Oryza sativa Os05g0571100 (Protein WHAT'S THIS FACTOR 1 homolog, chloroplastic)

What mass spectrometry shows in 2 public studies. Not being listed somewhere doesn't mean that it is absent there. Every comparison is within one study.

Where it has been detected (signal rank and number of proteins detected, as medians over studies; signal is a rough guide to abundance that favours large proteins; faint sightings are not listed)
seed — #3000 of 6000 (1 study)
leaf — #3400 of 6200 (1 study)

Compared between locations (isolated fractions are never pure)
seed vs leaf [Oryza sativa]: 7.8-fold higher (n=3)